# Cer 18:0;O3/17:0;O

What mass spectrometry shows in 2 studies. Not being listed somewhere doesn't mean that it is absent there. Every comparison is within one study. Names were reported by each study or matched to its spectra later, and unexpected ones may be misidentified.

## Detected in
• ear skin (Mus musculus) [2 studies]

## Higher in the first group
• ear skin of mice at 4 weeks of age; Spade vs wild type at 4 weeks: 1.7-fold (n=3)

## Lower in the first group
• ear skin of mice at 10 weeks of age; Spade vs wild type at 10 weeks: 3.6-fold (n=3)